Effect of the histone deacetylase inhibitor Ky-2 on the metabolome of unstressed Arabidopsis thaliana seedlings

Ky-2 inhibits histone deacetylases and increases histone H4 acetylation in Arabidopsis. Four-day-old Col-0 seedlings in liquid culture were treated with 1 µM Ky-2 for 24 h without salt and compared with untreated seedlings at the same time point. Whole-seedling extracts were analysed by gas chromatography-mass spectrometry.

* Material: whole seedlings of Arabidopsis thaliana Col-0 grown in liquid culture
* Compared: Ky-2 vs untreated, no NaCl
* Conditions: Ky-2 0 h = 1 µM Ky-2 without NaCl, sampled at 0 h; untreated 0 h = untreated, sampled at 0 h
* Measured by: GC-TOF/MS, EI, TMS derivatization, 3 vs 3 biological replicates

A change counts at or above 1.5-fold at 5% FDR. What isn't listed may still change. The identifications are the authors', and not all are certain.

Of 91 compounds tested, 6 were higher and 9 lower in “Ky-2 0 h” than in “untreated 0 h”.

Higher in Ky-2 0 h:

| molecule | factor | consistent replicates |
| --- | --- | --- |
| Serotonin | 3.1-fold | 3/3 |
| Phenylalanine | 2.4-fold | 3/3 |
| Serine | 2.3-fold | 3/3 |
| Tyrosine | 2.2-fold | 3/3 |
| Threonine | 1.7-fold | 3/3 |
| Glucose 6-phosphate | 1.5-fold | 3/3 |

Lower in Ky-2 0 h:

| compound | factor | consistent replicates |
| --- | --- | --- |
| 2-Hydroxyglutaric acid | 5.3-fold | 3/3 |
| 2-Oxoglutaric acid | 4.5-fold | 3/3 |
| Raffinose | 4.4-fold | 3/3 |
| Isocitric acid | 2.2-fold | 3/3 |
| Citric acid | 2.2-fold | 3/3 |
| Malic acid | 2.2-fold | 3/3 |
| Lactic acid | 2-fold | 3/3 |
| Shikimic acid | 2-fold | 3/3 |
| Fructose | 1.6-fold | 3/3 |

Ky-2 alone lowers several organic acids of the tricarboxylic acid cycle and related pathways, including 2-oxoglutaric, 2-hydroxyglutaric, isocitric, citric and malic acids. It also raises serotonin and the aromatic amino acids phenylalanine and tyrosine. Salt treatment without Ky-2 partly moves the same metabolites in the same direction.